Xenopus laevis rpa1 (Replication protein A 70 kDa DNA-binding subunit)

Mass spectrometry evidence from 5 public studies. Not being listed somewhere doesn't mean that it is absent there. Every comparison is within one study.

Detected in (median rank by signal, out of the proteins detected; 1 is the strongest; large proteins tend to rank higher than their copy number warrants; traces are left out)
animal cap blastomeres; no. 79 of 740 (1 study)
oocytes; no. 620 of 5100 (1 study)

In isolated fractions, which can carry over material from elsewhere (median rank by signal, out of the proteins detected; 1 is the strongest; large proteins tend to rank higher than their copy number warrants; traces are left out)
egg extract, chromatin; no. 28 of 840 (2 studies, 10 to 45)

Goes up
chromatin-bound proteins from sperm chromatin incubated in Xenopus laevis egg extract; UV-C (2000 J/m2) treated vs untreated sperm chromatin, both in mock-depleted extract: 15x (n=4)

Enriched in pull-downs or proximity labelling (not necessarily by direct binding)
DNA-bead pull-downs from Xenopus laevis egg extract; DNA beads vs control: 44x (n=4)